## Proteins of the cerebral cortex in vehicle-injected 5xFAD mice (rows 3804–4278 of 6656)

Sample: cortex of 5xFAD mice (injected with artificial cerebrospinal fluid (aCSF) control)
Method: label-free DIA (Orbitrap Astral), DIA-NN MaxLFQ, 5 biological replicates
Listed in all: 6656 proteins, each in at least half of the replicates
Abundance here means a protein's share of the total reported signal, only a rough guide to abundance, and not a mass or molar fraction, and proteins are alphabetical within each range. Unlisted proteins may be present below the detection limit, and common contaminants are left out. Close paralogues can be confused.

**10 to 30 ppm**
gene_name	protein_id	description
Aagab	Q8R2R3	Alpha- and gamma-adaptin-binding protein p34
Aass	Q99K67	Alpha-aminoadipic semialdehyde synthase, mitochondrial
Abca2	P41234	ATP-binding cassette sub-family A member 2
Abca3	Q8R420	Phospholipid-transporting ATPase ABCA3
Abca7	Q91V24	ATP-binding cassette sub-family A member 7
Abcg4	Q91WA9	ATP-binding cassette subfamily G member 4
Acot9	Q9R0X4	Acyl-coenzyme A thioesterase 9, mitochondrial
Acox1	Q9R0H0	Peroxisomal acyl-coenzyme A oxidase 1
Acsf3	Q3URE1	Malonate--CoA ligase ACSF3, mitochondrial
Actr10	Q9QZB7	Actin-related protein 10
Ada	P03958	Adenosine deaminase
Adgre5	Q9Z0M6	Adhesion G protein-coupled receptor E5
Adgrl2	Q8JZZ7	Adhesion G protein-coupled receptor L2
Afg2b	A0A7N9VSG0	ATPase family gene 2 protein homolog B
Ahcyl2	Q68FL4	Putative adenosylhomocysteinase 3
Aimp2	Q8R010	Aminoacyl tRNA synthase complex-interacting multifunctional protein 2
Alg1	Q921Q3	Chitobiosyldiphosphodolichol beta-mannosyltransferase
Alg8	Q6P8H8	Dolichyl pyrophosphate Glc1Man9GlcNAc2 alpha-1,3-glucosyltransferase
Amigo2	Q80ZD9	Amphoterin-induced protein 2
Ampd3	O08739	AMP deaminase 3
Anapc1	P53995	Anaphase-promoting complex subunit 1
Angel2	Q8K1C0	Protein angel homolog 2
Ank1	Q02357	Ankyrin-1
Ankle2	Q6P1H6	Ankyrin repeat and LEM domain-containing protein 2
Ankrd13d	Q6PD24	Ankyrin repeat domain-containing protein 13D
Anp32b	Q9EST5	Acidic leucine-rich nuclear phosphoprotein 32 family member B
Ap3b1	Q9Z1T1	AP-3 complex subunit beta-1
Aph1b	Q8C7N7	Gamma-secretase subunit APH-1B
Arfgap3	Q9D8S3	ADP-ribosylation factor GTPase-activating protein 3
Arhgef25	Q9CWR0	Rho guanine nucleotide exchange factor 25
Arih1	Q9Z1K5	E3 ubiquitin-protein ligase ARIH1
Arl5a	Q80ZU0	ADP-ribosylation factor-like protein 5A
Asah2	Q9JHE3	Neutral ceramidase
Asph	Q8BSY0	Aspartyl/asparaginyl beta-hydroxylase
Atat1	Q8K341	Alpha-tubulin N-acetyltransferase 1
Atf7ip	Q7TT18	Activating transcription factor 7-interacting protein 1
Atg2b	Q80XK6	Autophagy-related protein 2 homolog B
Atp6ap2	Q9CYN9	Renin receptor
Atrn	Q9WU60	Attractin
Aup1	P70295	Lipid droplet-regulating VLDL assembly factor AUP1
Bcl10	Q9Z0H7	B-cell lymphoma/leukemia 10
Bcl2l1	Q64373	Bcl-2-like protein 1
Bmpr1a	P36895	Bone morphogenetic protein receptor type-1A
Borcs8	Q9D6Y4	BLOC-1-related complex subunit 8
Bud31	Q6PGH1	Protein BUD31 homolog
C3	P01027	Complement C3
Ca10	P61215	Carbonic anhydrase-related protein 10
Ca5b	Q9QZA0	Carbonic anhydrase 5B, mitochondrial
Cacna1e	Q61290	Voltage-dependent R-type calcium channel subunit alpha-1E
Cacna2d2	Q6PHS9	Voltage-dependent calcium channel subunit alpha-2/delta-2
Camsap1	A2AHC3	Calmodulin-regulated spectrin-associated protein 1
Cant1	Q8VCF1	Soluble calcium-activated nucleotidase 1
Casp9	Q8C3Q9	Caspase-9
Cbfb	Q08024	Core-binding factor subunit beta
Cbr4	Q91VT4	3-oxoacyl-[acyl-carrier-protein] reductase
Cdk5r1	P61809	Cyclin-dependent kinase 5 activator 1
Cdk7	Q03147	Cyclin-dependent kinase 7
Cfap298	Q8BL95	Cilia- and flagella-associated protein 298
Clic5	Q8BXK9	Chloride intracellular channel protein 5
Cnnm3	Q32NY4	Metal transporter CNNM3
Cnot2	Q8C5L3	CCR4-NOT transcription complex subunit 2
Cnot4	Q8BT14	CCR4-NOT transcription complex subunit 4
Cog4	Q8R1U1	Conserved oligomeric Golgi complex subunit 4
Commd8	Q9CZG3	COMM domain-containing protein 8
Coro7	Q9D2V7	Coronin-7
Cp	Q61147	Ceruloplasmin
Cpne5	Q8JZW4	Copine-5
Crabp1	P62965	Cellular retinoic acid-binding protein 1
Csnk1e	Q9JMK2	Casein kinase I isoform epsilon
Csnk1g1	Q8BTH8	Casein kinase I isoform gamma-1
Ctnna1	P26231	Catenin alpha-1
Cx3cl1	O35188	Fractalkine
Cyb5d2	Q5SSH8	Neuferricin
Dcx	O88809	Neuronal migration protein doublecortin
Ddrgk1	Q80WW9	DDRGK domain-containing protein 1
Dgkg	Q91WG7	Diacylglycerol kinase gamma
Dguok	Q9QX60	Deoxyguanosine kinase, mitochondrial
Dhps	Q3TXU5	Deoxyhypusine synthase
Dhrs11	Q3U0B3	Dehydrogenase/reductase SDR family member 11
Dlgap3	Q6PFD5	Disks large-associated protein 3
Dnajb1	Q9QYJ3	DnaJ homolog subfamily B member 1
Dnajb11	Q99KV1	DnaJ homolog subfamily B member 11
Dnajb12	Q9QYI4	DnaJ homolog subfamily B member 12
Dnajc1	Q61712	DnaJ homolog subfamily C member 1
Dpp4	P28843	Dipeptidyl peptidase 4
Dpp9	Q8BVG4	Dipeptidyl peptidase 9
Dstyk	Q6XUX1	Dual serine/threonine and tyrosine protein kinase
Dusp28	Q8BTR5	Dual specificity phosphatase 28
Dut	Q9CQ43	Deoxyuridine 5'-triphosphate nucleotidohydrolase
Eef1akmt1	Q9CY45	EEF1A lysine methyltransferase 1
Egfr	Q01279	Epidermal growth factor receptor
Egln1	Q91YE3	Egl nine homolog 1
Eif2b3	B1AUN2	Translation initiation factor eIF2B subunit gamma
Eif3b	Q8JZQ9	Eukaryotic translation initiation factor 3 subunit B
Elapor1	A2AFS3	Endosome/lysosome-associated apoptosis and autophagy regulator 1
Enpp1	P06802	Ectonucleotide pyrophosphatase/phosphodiesterase family member 1
Enpp6	Q8BGN3	Glycerophosphocholine cholinephosphodiesterase ENPP6
Entpd6	Q3U0P5	Ectonucleoside triphosphate diphosphohydrolase 6
Eps15l1	Q60902	Epidermal growth factor receptor substrate 15-like 1
Fam151b	D3YUE4	Protein FAM151B
Fam3c	Q91VU0	Protein FAM3C
Fam98c	E9PYD1	Family with sequence similarity 98, member C
Far1	Q922J9	Fatty acyl-CoA reductase 1
Fbxl4	Q8BH70	F-box/LRR-repeat protein 4
Fgfr1	P16092	Fibroblast growth factor receptor 1
Fhip2b	Q80YR2	FHF complex subunit HOOK-interacting protein 2B
Flnc	Q8VHX6	Filamin-C
Flrt2	Q8BLU0	Leucine-rich repeat transmembrane protein FLRT2
Foxj3	Q8BUR3	Forkhead box protein J3
Fto	Q8BGW1	Alpha-ketoglutarate-dependent dioxygenase FTO
G3bp2	P97379	Ras GTPase-activating protein-binding protein 2
Ganc	Q8BVW0	Neutral alpha-glucosidase C
Gbp7	Q91Z40	Guanylate-binding protein 7
Gdpd5	Q640M6	Glycerophosphodiester phosphodiesterase domain-containing protein 5
Gfra2	O08842	GDNF family receptor alpha-2
Gga2	Q6P5E6	ADP-ribosylation factor-binding protein GGA2
Ginm1	Q91WR6	Glycoprotein integral membrane protein 1
Gldc	Q91W43	Glycine dehydrogenase (decarboxylating), mitochondrial
Glmp	Q9JHJ3	Glycosylated lysosomal membrane protein
Gmppb	Q8BTZ7	Mannose-1-phosphate guanylyltransferase catalytic subunit beta
Gna12	P27600	Guanine nucleotide-binding protein subunit alpha-12
Gnai3	Q9DC51	Guanine nucleotide-binding protein G(i) subunit alpha-3
Gnb4	P29387	Guanine nucleotide-binding protein subunit beta-4
Gng4	P50153	Guanine nucleotide-binding protein G(I)/G(S)/G(O) subunit gamma-4
Gnptg	Q6S5C2	N-acetylglucosamine-1-phosphotransferase subunit gamma
Gpc1	Q9QZF2	Glypican-1
Gpr162	Q3UN16	Probable G-protein coupled receptor 162
Gpr89	Q8BS95	Golgi pH regulator
Grn	P28798	Progranulin
Gstt3	Q99L20	Glutathione S-transferase theta-3
Hcls1	P49710	Hematopoietic lineage cell-specific protein
Hebp2	Q9WU63	Heme-binding protein 2
Hectd1	Q69ZR2	E3 ubiquitin-protein ligase HECTD1
Hectd4	E9Q2E4	HECT domain E3 ubiquitin protein ligase 4
Herc4	Q6PAV2	Probable E3 ubiquitin-protein ligase HERC4
Hgsnat	Q3UDW8	Heparan-alpha-glucosaminide N-acetyltransferase
Hira	Q61666	Protein HIRA
Hk2	O08528	Hexokinase-2
Hrh1	P70174	Histamine H1 receptor
Hspa12b	Q9CZJ2	Heat shock 70 kDa protein 12B
Ifi204	P0DOV2	Interferon-activable protein 204
Igdcc4	Q9EQS9	Immunoglobulin superfamily DCC subclass member 4
Ighg3	A0A075B5P5	Immunoglobulin heavy constant gamma 3
Inpp5f	Q8CDA1	Phosphatidylinositide phosphatase SAC2
Ireb2	Q811J3	Iron-responsive element-binding protein 2
Irf9	Q61179	Interferon regulatory factor 9
Itga3	Q62470	Integrin alpha-3
Itga5	P11688	Integrin alpha-5
Kalrn	A2CG49	Kalirin
Kcna3	P16390	Potassium voltage-gated channel subfamily A member 3
Kcna6	Q61923	Potassium voltage-gated channel subfamily A member 6
Kcnb1	Q03717	Potassium voltage-gated channel subfamily B member 1
Kcnip2	Q9JJ69	A-type potassium channel modulatory protein KCNIP2
Kcnj11	Q61743	ATP-sensitive inward rectifier potassium channel 11
Kpna1	Q60960	Importin subunit alpha-5
Lamtor3	O88653	Ragulator complex protein LAMTOR3
Lbr	Q3U9G9	Delta(14)-sterol reductase LBR
Lgals3bp	Q07797	Galectin-3-binding protein
Lin7b	O88951	Protein lin-7 homolog B
Lingo3	Q6GQU6	Leucine-rich repeat and immunoglobulin-like domain-containing nogo receptor-interacting protein 3
Lmbrd1	Q8K0B2	Lysosomal cobalamin transport escort protein LMBD1
Lonrf2	F6ZE64	LON peptidase N-terminal domain and ring finger 2
Lrfn1	Q2WF71	Leucine-rich repeat and fibronectin type III domain-containing protein 1
Lrfn3	Q8BLY3	Leucine-rich repeat and fibronectin type-III domain-containing protein 3
Lrp8	Q924X6	Low-density lipoprotein receptor-related protein 8
Lrrc14	Q8VC16	Leucine-rich repeat-containing protein 14
Lrrc8a	Q80WG5	Volume-regulated anion channel subunit LRRC8A
Lrtm2	Q8BGX3	Leucine-rich repeat and transmembrane domain-containing protein 2
Macf1	Q9QXZ0	Microtubule-actin cross-linking factor 1, isoforms 1/2/3/4
Mea1	Q64327	Male-enhanced antigen 1
Mfap3l	Q9D3X9	Microfibrillar-associated protein 3-like
Mfge8	P21956	Lactadherin
Mlst8	Q9DCJ1	Target of rapamycin complex subunit LST8
Mrc1	Q61830	Macrophage mannose receptor 1
Mrpl16	Q99N93	Large ribosomal subunit protein uL16m
Mrpl19	Q9D338	Large ribosomal subunit protein bL19m
Mrps30	Q9D0G0	Large ribosomal subunit protein mL65
Msto1	Q2YDW2	Protein misato homolog 1
Mta2	Q9R190	Metastasis-associated protein MTA2
Mtfmt	Q9D799	Methionyl-tRNA formyltransferase, mitochondrial
Mug1	P28665	Murinoglobulin-1
Myo1b	P46735	Unconventional myosin-Ib
Myo9b	Q9QY06	Unconventional myosin-IXb
Naa30	Q8CES0	N-alpha-acetyltransferase 30
Nat9	Q3UG98	Alpha/beta-tubulin-N-acetyltransferase 9
Nav1	Q8CH77	Neuron navigator 1
Ncbp1	Q3UYV9	Nuclear cap-binding protein subunit 1
Ncf2	O70145	Neutrophil cytosol factor 2
Ncoa1	P70365	Nuclear receptor coactivator 1
Ndufaf6	A2AIL4	NADH dehydrogenase (ubiquinone) complex I, assembly factor 6
Nell2	Q61220	Protein kinase C-binding protein NELL2
Nfs1	Q9Z1J3	Cysteine desulfurase
Ngfr	Q9Z0W1	Tumor necrosis factor receptor superfamily member 16
Nme7	Q9QXL8	Nucleoside diphosphate kinase homolog 7
Nt5c2	Q3V1L4	Cytosolic purine 5'-nucleotidase
Nt5dc3	Q3UHB1	5'-nucleotidase domain-containing protein 3
Nubp2	Q9R061	Cytosolic Fe-S cluster assembly factor NUBP2
Nup188	Q6ZQH8	Nucleoporin NUP188
Nup214	Q80U93	Nuclear pore complex protein Nup214
Nup98	Q6PFD9	Nuclear pore complex protein Nup98-Nup96
Olfm1	O88998	Noelin
Olfm2	Q8BM13	Noelin-2
Opalin	Q7M750	Opalin
Osbp2	Q5QNQ6	Oxysterol-binding protein 2
Osgep	Q8BWU5	tRNA N6-adenosine threonylcarbamoyltransferase
Osmr	O70458	Oncostatin-M-specific receptor subunit beta
Otud7a	Q8R554	OTU domain-containing protein 7A
Ovca2	Q9D7E3	Esterase OVCA2
Parvg	Q9ERD8	Gamma-parvin
Pds5a	Q6A026	Sister chromatid cohesion protein PDS5 homolog A
Pds5b	Q4VA53	Sister chromatid cohesion protein PDS5 homolog B
Pex16	Q91XC9	Peroxisomal membrane protein PEX16
Pex5	O09012	Peroxisomal targeting signal 1 receptor
Pgap1	Q3UUQ7	GPI inositol-deacylase
Phactr4	Q501J7	Phosphatase and actin regulator 4
Phka1	P18826	Phosphorylase b kinase regulatory subunit alpha, skeletal muscle isoform
Phospho2	Q9D9M5	Pyridoxal phosphate phosphatase PHOSPHO2
Pla2g4a	P47713	Cytosolic phospholipase A2
Plekha2	Q9ERS5	Pleckstrin homology domain-containing family A member 2
Plpp7	Q91WB2	Inactive phospholipid phosphatase 7
Plxdc1	Q91ZV7	Plexin domain-containing protein 1
Pm20d1	Q8C165	N-fatty-acyl-amino acid synthase/hydrolase PM20D1
Poglut3	G5E897	Protein O-glucosyltransferase 3
Ppp4r2	Q0VGB7	Serine/threonine-protein phosphatase 4 regulatory subunit 2
Ppp4r4	Q8C0Y0	Serine/threonine-protein phosphatase 4 regulatory subunit 4
Prkag2	Q91WG5	5'-AMP-activated protein kinase subunit gamma-2
Prmt7	Q922X9	Protein arginine N-methyltransferase 7
Ptges	Q9JM51	Prostaglandin E synthase
Ptprg	Q05909	Receptor-type tyrosine-protein phosphatase gamma
Q9CYS6	Q9CYS6	Uncharacterized protein C2orf72 homolog
Qrich1	Q3UA37	Transcriptional regulator QRICH1
Rab22a	P35285	Ras-related protein Rab-22A
Rab40c	Q8VHQ4	Ras-related protein Rab-40C
Ranbp9	P69566	Ran-binding protein 9
Rapgef2	Q8CHG7	Rap guanine nucleotide exchange factor 2
Rapgefl1	Q68EF8	Rap guanine nucleotide exchange factor-like 1
Rbm14	Q8C2Q3	RNA-binding protein 14
Rcn1	Q05186	Reticulocalbin-1
Rcn2	Q8BP92	Reticulocalbin-2
Reep3	Q99KK1	Receptor expression-enhancing protein 3
Rell2	Q8BRJ3	RELT-like protein 2
Retreg3	Q9CQV4	Reticulophagy regulator 3
Rfc2	Q9WUK4	Replication factor C subunit 2
Rft1	Q8C3B8	Man(5)GlcNAc(2)-PP-dolichol translocation protein RFT1
Rgs17	Q9QZB0	Regulator of G-protein signaling 17
Rit2	P70425	GTP-binding protein Rit2
Rmdn3	Q3UJU9	Regulator of microtubule dynamics protein 3
Rpa3	Q9CQ71	Replication protein A 14 kDa subunit
Rpl23	P62830	Large ribosomal subunit protein uL14
Rpl27a	P14115	Large ribosomal subunit protein uL15
Rpl35a	O55142	Large ribosomal subunit protein eL33
Rpl4	Q9D8E6	Large ribosomal subunit protein uL4
Rps3	P62908	Small ribosomal subunit protein uS3
Rps6ka3	P18654	Ribosomal protein S6 kinase alpha-3
Rpsa	P14206	Small ribosomal subunit protein uS2
Rptor	Q8K4Q0	Regulatory-associated protein of mTOR
Rragc	Q99K70	Ras-related GTP-binding protein C
Rrm2b	Q6PEE3	Ribonucleoside-diphosphate reductase subunit M2 B
Rtn4r	Q99PI8	Reticulon-4 receptor
Ryr3	A2AGL3	Ryanodine receptor 3
S100a5	P63084	Protein S100-A5
Sar1a	P36536	Small COPII coat GTPase SAR1A
Scamp2	Q9ERN0	Secretory carrier-associated membrane protein 2
Scarb1	Q61009	Scavenger receptor class B member 1
Sdhaf2	Q8C6I2	Succinate dehydrogenase assembly factor 2, mitochondrial
Sec63	Q8VHE0	Translocation protein SEC63 homolog
Selenoo	Q9DBC0	Protein adenylyltransferase SelO, mitochondrial
Serinc5	Q8BHJ6	Serine incorporator 5
Serpinf1	P97298	Pigment epithelium-derived factor
Serpinh1	P19324	Serpin H1
Sft2d2	Q8VD57	Vesicle transport protein SFT2B
Sgsm3	Q8VCZ6	Small G protein signaling modulator 3
Sirt3	Q8R104	NAD-dependent protein deacetylase sirtuin-3
Skic8	Q9ERF3	Superkiller complex protein 8
Slc13a3	Q91Y63	Na(+)/dicarboxylate cotransporter 3
Slc20a1	Q61609	Sodium-dependent phosphate transporter 1
Slc24a3	Q99PD7	Sodium/potassium/calcium exchanger 3
Slc25a14	Q9Z2B2	Brain mitochondrial carrier protein 1
Slc25a17	O70579	Peroxisomal membrane protein PMP34
Slc25a32	Q8BMG8	Solute carrier family 25 member 32
Slc25a44	Q8BGF9	Solute carrier family 25 member 44
Slc29a1	Q9JIM1	Equilibrative nucleoside transporter 1
Slc39a6	Q8C145	Zinc transporter ZIP6
Slc6a20b/Slc6a20a	O88575	Sodium- and chloride-dependent transporter XTRP3B
Slc6a3	Q61327	Sodium-dependent dopamine transporter
Slc9a7	Q8BLV3	Sodium/hydrogen exchanger 7
Smarca2	Q6DIC0	SWI/SNF-related matrix-associated actin-dependent regulator of chromatin subfamily A member 2
Smarcal1	Q8BJL0	SWI/SNF-related matrix-associated actin-dependent regulator of chromatin subfamily A-like protein 1
Smarcd3	Q6P9Z1	SWI/SNF-related matrix-associated actin-dependent regulator of chromatin subfamily D member 3
Smim12	Q78RX3	Small integral membrane protein 12
Smug1	Q6P5C5	Single-strand selective monofunctional uracil DNA glycosylase
Smyd3	Q9CWR2	Histone-lysine N-methyltransferase SMYD3
Snap23	O09044	Synaptosomal-associated protein 23
Sntb1	Q99L88	Beta-1-syntrophin
Snx14	Q8BHY8	Sorting nexin-14
Sorcs1	Q9JLC4	VPS10 domain-containing receptor SorCS1
Spag1	Q80ZX8	Sperm-associated antigen 1
Sparc	P07214	SPARC
Spns1	Q8R0G7	Protein spinster homolog 1
Spry2	Q9QXV8	Protein sprouty homolog 2
Sptb	P15508	Spectrin beta chain, erythrocytic
Srgap3	Q812A2	SLIT-ROBO Rho GTPase-activating protein 3
Srp9	P49962	Signal recognition particle 9 kDa protein
Srrm2	Q8BTI8	Serine/arginine repetitive matrix protein 2
Stab1	Q8R4Y4	Stabilin-1
Stag2	O35638	Cohesin subunit SA-2
Stambpl1	Q76N33	AMSH-like protease
Stat6	P52633	Signal transducer and transcription activator 6
Sting1	Q3TBT3	Stimulator of interferon genes protein
Stk25	Q9Z2W1	Serine/threonine-protein kinase 25
Stmn3	O70166	Stathmin-3
Sugp1	Q8CH02	SURP and G-patch domain-containing protein 1
Sumf2	Q8BPG6	Inactive C-alpha-formylglycine-generating enzyme 2
Tab1	Q8CF89	TGF-beta-activated kinase 1 and MAP3K7-binding protein 1
Tada1	Q99LM9	Transcriptional adapter 1
Tars3	Q8BLY2	Threonine--tRNA ligase 2, cytoplasmic
Tatdn1	Q6P8M1	Deoxyribonuclease TATDN1
Tbc1d14	Q8CGA2	TBC1 domain family member 14
Tbc1d8b	A3KGB4	TBC1 domain family member 8B
Tenm3	Q9WTS6	Teneurin-3
Tex10	Q3URQ0	Testis-expressed protein 10
Tex2	Q6ZPJ0	Testis-expressed protein 2
Tial1	P70318	Nucleolysin TIAR
Tlcd1	Q99JT6	TLC domain-containing protein 1
Tlcd4	Q8CGF5	TLC domain-containing protein 4
Tm9sf1	Q9DBU0	Transmembrane 9 superfamily member 1
Tmem104	Q3TB48	Transmembrane protein 104
Tmem106b	Q80X71	Transmembrane protein 106B
Tmem132b	F7BAB2	Transmembrane protein 132B
Tmem161b	Q8C2L6	Transmembrane protein 161B
Tmem237	Q3V0J1	Transmembrane protein 237
Tmem259	Q8CIV2	Membralin
Tor1aip2	Q8BYU6	Torsin-1A-interacting protein 2
Tpcn1	Q9EQJ0	Two pore calcium channel protein 1
Trappc1	Q5NCF2	Trafficking protein particle complex subunit 1
Trip11	E9Q512	Thyroid hormone receptor interactor 11
Tspan5	P62080	Tetraspanin-5
Ttc5	Q99LG4	Tetratricopeptide repeat protein 5
Txnrd3	Q99MD6	Thioredoxin reductase 3
Ube2g1	P62254	Ubiquitin-conjugating enzyme E2 G1
Ubl3	Q9Z2M6	Ubiquitin-like protein 3
Ubl7	Q91W67	Ubiquitin-like protein 7
Ubtd2	Q6PGH0	Ubiquitin domain-containing protein 2
Uevld	Q3U1V6	Ubiquitin-conjugating enzyme E2 variant 3
Ugcg	O88693	Ceramide glucosyltransferase
Ugt1a7	Q6ZQM8	UDP-glucuronosyltransferase 1A7
Uprt	B1AVZ0	Uracil phosphoribosyltransferase homolog
Usp15	Q8R5H1	Ubiquitin carboxyl-terminal hydrolase 15
Usp46	P62069	Ubiquitin carboxyl-terminal hydrolase 46
Vezt	Q3ZK22	Vezatin
Vma12	Q5SYH2	Vacuolar ATPase assembly protein VMA12
Vma22	Q8VE99	Vacuolar ATPase assembly protein VMA22
Vps37c	Q8R105	Vacuolar protein sorting-associated protein 37C
Wasf2	Q8BH43	Actin-binding protein WASF2
Wasf3	Q8VHI6	Actin-binding protein WASF3
Washc2	Q6PGL7	WASH complex subunit 2
Wdr7	Q920I9	WD repeat-containing protein 7
Wipi1	Q8R3E3	WD repeat domain phosphoinositide-interacting protein 1
Wls	Q6DID7	Protein wntless homolog
Xpo4	Q9ESJ0	Exportin-4
Zc3hc1	Q80YV2	Zinc finger C3HC-type protein 1
Zpr1	Q62384	Zinc finger protein ZPR1

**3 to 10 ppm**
gene_name	accession	protein_name
Abhd17b	Q7M759	Alpha/beta hydrolase domain-containing protein 17B
Acin1	Q9JIX8	Apoptotic chromatin condensation inducer in the nucleus
Adcy3	Q8VHH7	Adenylate cyclase type 3
Ag2	Q3UPL5	Uncharacterized protein C11orf96 homolog
Ahsa2	Q8N9S3	Activator of 90 kDa heat shock protein ATPase homolog 2
Anapc5	Q8BTZ4	Anaphase-promoting complex subunit 5
Anapc7	Q9WVM3	Anaphase-promoting complex subunit 7
Ankrd49	Q8VE42	Ankyrin repeat domain-containing protein 49
Ap4e1	Q80V94	AP-4 complex subunit epsilon-1
Apc	Q61315	Adenomatous polyposis coli protein
Bloc1s2	Q9CWG9	Biogenesis of lysosome-related organelles complex 1 subunit 2
Btaf1	E9QAE3	B-TFIID TATA-box binding protein associated factor 1
Carmil1	Q6EDY6	F-actin-uncapping protein LRRC16A
Chac2	Q9CQG1	Putative glutathione-specific gamma-glutamylcyclotransferase 2
Chmp2b	Q8BJF9	Charged multivesicular body protein 2b
Cpne7	Q0VE82	Copine-7
Ctdsp1	P58466	Carboxy-terminal domain RNA polymerase II polypeptide A small phosphatase 1
Ctnnd1	P30999	Catenin delta-1
Dhcr7	O88455	7-dehydrocholesterol reductase
Diablo	Q9JIQ3	Diablo IAP-binding mitochondrial protein
Dnajb5	O89114	DnaJ homolog subfamily B member 5
Dnajc24	Q91ZF0	DnaJ homolog subfamily C member 24
Dpy19l3	Q71B07	Protein C-mannosyl-transferase DPY19L3
Ece1	Q4PZA2	Endothelin-converting enzyme 1
Eif3g	Q9Z1D1	Eukaryotic translation initiation factor 3 subunit G
Fbxo4	Q8CHQ0	F-box only protein 4
Fetub	Q9QXC1	Fetuin-B
Fga	E9PV24	Fibrinogen alpha chain
Gas2l1	Q8JZP9	GAS2-like protein 1
Gipc1	Q9Z0G0	PDZ domain-containing protein GIPC1
Gria4	Q9Z2W8	Glutamate receptor 4
Grm7	Q68ED2	Metabotropic glutamate receptor 7
Guf1	Q8C3X4	Translation factor Guf1, mitochondrial
Hdac5	Q9Z2V6	Histone deacetylase 5
Inpp4a	Q9EPW0	Inositol polyphosphate-4-phosphatase type I A
Insr	P15208	Insulin receptor
Ints3	Q7TPD0	Integrator complex subunit 3
Ints4	Q8CIM8	Integrator complex subunit 4
Ints7	Q7TQK1	Integrator complex subunit 7
Iqsec3	Q3TES0	IQ motif and SEC7 domain-containing protein 3
Itih1	Q61702	Inter-alpha-trypsin inhibitor heavy chain H1
Kcna2	P63141	Potassium voltage-gated channel subfamily A member 2
Kcnb2	A6H8H5	Potassium voltage-gated channel subfamily B member 2
Kif5b	Q61768	Kinesin-1 heavy chain
Kifc2	O08672	Kinesin-like protein KIFC2
Lamtor2	Q9JHS3	Ragulator complex protein LAMTOR2
Lemd3	Q9WU40	Inner nuclear membrane protein Man1
Limch1	Q3UH68	LIM and calponin homology domains-containing protein 1
Lrp11	Q8CB67	Low-density lipoprotein receptor-related protein 11
Maged2	Q9ER67	MAGE family member D2
Magi3	Q9EQJ9	Membrane-associated guanylate kinase, WW and PDZ domain-containing protein 3
Mapkapk2	P49138	MAP kinase-activated protein kinase 2
Med23	Q80YQ2	Mediator of RNA polymerase II transcription subunit 23
Megf8	P60882	Multiple epidermal growth factor-like domains protein 8
Msi2	Q920Q6	RNA-binding protein Musashi homolog 2
Napepld	Q8BH82	N-acyl-phosphatidylethanolamine-hydrolyzing phospholipase D
Ncoa6	Q9JL19	Nuclear receptor coactivator 6
Niban1	Q3UW53	Protein Niban 1
Nudt19	P11930	Acyl-coenzyme A diphosphatase NUDT19
Nup133	Q8R0G9	Nuclear pore complex protein Nup133
Otub2	Q9CQX0	Ubiquitin thioesterase OTUB2
Oxld1	Q9CR10	Oxidoreductase-like domain-containing protein 1
Pabpc4	A3KFU5	Polyadenylate-binding protein
Pcdhac2	Q91Y09	Protocadherin alpha C2
Pcmtd2	Q8BHD8	Protein-L-isoaspartate O-methyltransferase domain-containing protein 2
Pigu	Q8K358	GPI-anchor transamidase component PIGU
Pofut1	Q91ZW2	GDP-fucose protein O-fucosyltransferase 1
Ppip5k1	A2ARP1	Inositol hexakisphosphate and diphosphoinositol-pentakisphosphate kinase 1
Ppp1r14b	Q62084	Protein phosphatase 1 regulatory subunit 14B
Ppp4r3a	Q6P2K6	Serine/threonine-protein phosphatase 4 regulatory subunit 3A
Prom1	O54990	Prominin-1
Prpf19	Q99KP6	Pre-mRNA-processing factor 19
Pter	Q60866	N-acetyltaurine hydrolase
Pxmp2	P42925	Peroxisomal membrane protein 2
Rabac1	Q9Z0S9	Prenylated Rab acceptor protein 1
Rasgef1a	A0A0N4SVF2	RasGEF domain family, member 1A
Rint1	Q8BZ36	RAD50-interacting protein 1
Rps6	P62754	Small ribosomal subunit protein eS6
Rps8	P62242	Small ribosomal subunit protein eS8
Sdhaf3	Q8BQU3	Succinate dehydrogenase assembly factor 3, mitochondrial
Skap2	Q3UND0	Src kinase-associated phosphoprotein 2
Slc18a3	O35304	Vesicular acetylcholine transporter
Slc1a1	P51906	Excitatory amino acid transporter 3
Slc1a5	P51912	Neutral amino acid transporter B(0)
Slc20a2	Q80UP8	Sodium-dependent phosphate transporter 2
Slc25a35	Q5SWT3	Solute carrier family 25 member 35
Slc35a1	Q61420	CMP-sialic acid transporter
Slc38a7	Q8BWH0	Sodium-coupled neutral amino acid transporter 7
Slc4a8	Q8JZR6	Electroneutral sodium bicarbonate exchanger 1
Slitrk5	Q810B7	SLIT and NTRK-like protein 5
Son	Q9QX47	Protein SON
Sphk2	Q9JIA7	Sphingosine kinase 2
St3gal3	P97325	CMP-N-acetylneuraminate-beta-1,4-galactoside alpha-2,3-sialyltransferase
Stac2	Q8R1B0	SH3 and cysteine-rich domain-containing protein 2
Stambp	Q9CQ26	STAM-binding protein
Stom	P54116	Stomatin
Tapbp	Q9R233	Tapasin
Tapbpl	Q8VD31	Tapasin-related protein
Tbc1d5	Q80XQ2	TBC1 domain family member 5
Tesc	Q9JKL5	Calcineurin B homologous protein 3
Tex264	E9Q137	Testis-expressed protein 264 homolog
Tfb1m	Q8JZM0	Dimethyladenosine transferase 1, mitochondrial
Thsd7a	Q69ZU6	Thrombospondin type-1 domain-containing protein 7A
Tlr2	Q9QUN7	Toll-like receptor 2
Tmem120a	Q8C1E7	Transmembrane protein 120A
Tmem177	Q8BPE4	Transmembrane protein 177
Tmem9b	Q9JJR8	Transmembrane protein 9B
Tor1aip1	Q921T2	Torsin-1A-interacting protein 1
Ttc9b	Q9D6E4	Tetratricopeptide repeat protein 9B
Ubr3	Q5U430	E3 ubiquitin-protein ligase UBR3
Wdr4	Q9EP82	tRNA (guanine-N(7)-)-methyltransferase non-catalytic subunit WDR4
Wwox	Q91WL8	WW domain-containing oxidoreductase
Xkr7	Q5GH64	XK-related protein 7